== Small molecules identified in bronchoalveolar lavage fluid from healthy mice ==

Bronchoalveolar lavage rinses the airways and alveoli with saline, recovering a diluted sample of the fluid lining the lung surface along with its soluble contents. These healthy, untreated mice were the baseline group in a study of experimentally induced acute respiratory distress syndrome (ARDS) treated with engineered extracellular vesicles. The lavage extracts were profiled by untargeted reversed-phase liquid chromatography with tandem mass spectrometry, and compounds were named by matching fragment spectra to libraries.

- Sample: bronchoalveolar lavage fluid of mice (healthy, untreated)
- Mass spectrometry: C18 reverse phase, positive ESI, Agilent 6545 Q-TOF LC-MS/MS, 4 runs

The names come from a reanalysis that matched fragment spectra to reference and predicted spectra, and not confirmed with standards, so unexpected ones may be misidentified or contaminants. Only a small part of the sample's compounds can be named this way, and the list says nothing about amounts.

Methionine: seen in 3 of 4 runs; AMP: seen in 2 of 4 runs; Uric acid: seen in 2 of 4 runs.

The identified compounds include uric acid, an antioxidant found in airway lining fluid, and AMP, which can arise from the breakdown of extracellular ATP released by lung cells. Methionine is a common amino acid in extracellular fluids. Because lavage dilutes the lining fluid by a variable amount, only a few of the more abundant or easily ionized compounds are likely to be picked up.